# Escherichia coli leuD – 3-isopropylmalate dehydratase small subunit

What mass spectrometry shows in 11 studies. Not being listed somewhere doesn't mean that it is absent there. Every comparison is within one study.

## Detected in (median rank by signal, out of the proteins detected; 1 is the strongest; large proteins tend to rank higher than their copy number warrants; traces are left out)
- biofilm: #650 of 2400 (1 study)

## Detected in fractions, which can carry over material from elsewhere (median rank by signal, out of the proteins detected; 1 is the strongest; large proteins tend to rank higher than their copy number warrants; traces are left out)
- cultured cells, OOPS interphase: #220 of 1100 (1 study)
- cultured cells, soluble fraction: #410 of 2100 (1 study)
- cultured cells, insoluble fraction: #450 of 2100 (1 study)

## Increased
- sdsR deletion vs wild type [Escherichia coli K-12 MG1655 cells grown in Gutnick minimal medium and nitrogen-starved for 24 h]: 1.7× (n=3)
- nitroxoline-resistant mutant M7 vs wild type [Escherichia coli ATCC 25922 grown to early stationary phase in Mueller-Hinton broth]: 4.5× (n=4)
- EPEC-1 infection (2 h) vs uninfected [human SNU-C5 colorectal cancer cells]: 18× (n=2)
- EPEC-2 infection (2 h) vs uninfected [human SNU-C5 colorectal cancer cells]: 13× (n=2)
- EPEC-1 TirAA infection (2 h) vs uninfected [human SNU-C5 colorectal cancer cells]: 23× (n=2)

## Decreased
- norvaline added vs no addition, editing-deficient IleRS with clpB deletion [Escherichia coli K-12 cells]: 1.6× (n=4)
- norvaline added vs no addition, editing-deficient IleRS [Escherichia coli K-12 cells]: 2.2× (n=4)
- fur deletion vs wild type, anaerobic growth [uropathogenic Escherichia coli CFT073 cells grown in MOPS glucose minimal medium]: 1.5× (n=3)
- fur deletion vs wild type, aerobic growth [Escherichia coli K-12 MG1655 cells grown in MOPS glucose minimal medium]: 1.5× (n=3)
- exponential phase vs lag phase [Escherichia coli K-12 DH5α cells grown in M9LB medium]: 2.4× (n=3)
- early stationary phase vs exponential phase [Escherichia coli K-12 DH5α cells grown in M9LB medium]: 2.6× (n=3)
- exponential phase vs lag phase [OOPS interphase (protein-RNA adducts) from UV-cross-linked Escherichia coli K-12 DH5α cells grown in M9LB medium]: 2.2× (n=3)
- evolved K4Me1 vs K4e parental strain [engineered formatotrophic Escherichia coli K4 strains]: 2.1× (n=3)
- evolved K4Me2 vs K4e parental strain [engineered formatotrophic Escherichia coli K4 strains]: 3× (n=3)
- glucose plus casamino acids vs glucose only, wild type [Escherichia coli BW25113 cells grown in M9 minimal medium]: 17× (n=3)
- glucose plus casamino acids vs glucose only, argR deletion [Escherichia coli BW25113 cells grown in M9 minimal medium]: 14× (n=3)
- glucose plus casamino acids vs glucose only, strain LY177 [Escherichia coli cells grown in M9 minimal medium]: 17× (n=3)
- tolC ybjP double deletion vs wild type, stationary phase [Escherichia coli BW25113 cells grown in Mueller Hinton broth, stationary phase]: 2.3× (n=3)
- Resc4 expression vs natural metC expression [soluble fraction of E. coli delta metC cells grown in minimal medium to stationary phase]: 1.5× (n=3)